LPE 22:2

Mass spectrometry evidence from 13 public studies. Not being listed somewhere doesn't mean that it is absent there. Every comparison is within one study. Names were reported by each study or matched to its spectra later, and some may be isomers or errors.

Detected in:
  cerebral cortex (Mus musculus)	2 studies
  cerebellum (Mus musculus)	2 studies
  hippocampus (Mus musculus)	2 studies
  medulla (Mus musculus)	2 studies
  pons (Mus musculus)	2 studies
  thalamus (Mus musculus)	2 studies
  HEK293T cells (Homo sapiens)	1 study
  MCF-7 cells (Homo sapiens)	1 study
  frontal cortex (Homo sapiens)	1 study
  sciatic nerve (Mus musculus)	1 study
  kidney (Mus musculus)	1 study
  hypothalamus (Mus musculus)	1 study
  midbrain (Mus musculus)	1 study
  olfactory bulb (Mus musculus)	1 study
  basal ganglia (Mus musculus)	1 study
  distal colon (Rattus norvegicus)	1 study
  colon (Rattus norvegicus)	1 study
  intestinal neoplasm (Rattus norvegicus)	1 study
  cultured cells (Trypanosoma brucei brucei)	1 study

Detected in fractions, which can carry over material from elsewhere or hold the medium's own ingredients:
  frontal cortex, extracellular vesicles (Homo sapiens)	1 study
  skeletal muscle, mitochondria (Mus musculus)	1 study

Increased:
  MMV688279 (0.5 µM, 5 h) vs DMSO — cultured bloodstream-form Trypanosoma brucei brucei strain 427 cells — 1.9x (n=4)
  MMV688776 (0.5 µM, 5 h) vs DMSO — cultured bloodstream-form Trypanosoma brucei brucei strain 427 cells — 7.5x (n=3)
  MMV688796 (0.5 µM, 5 h) vs DMSO — cultured bloodstream-form Trypanosoma brucei brucei strain 427 cells — 12x (n=3)
  MMV688797 (0.5 µM, 5 h) vs DMSO — cultured bloodstream-form Trypanosoma brucei brucei strain 427 cells — 5.9x (n=4)
  MMV688958 (0.5 µM, 5 h) vs DMSO — cultured bloodstream-form Trypanosoma brucei brucei strain 427 cells — 8.5x (n=4)
  FTD with GRN mutation vs controls — postmortem superior parietal white matter of human brain — 2.1x (n=6)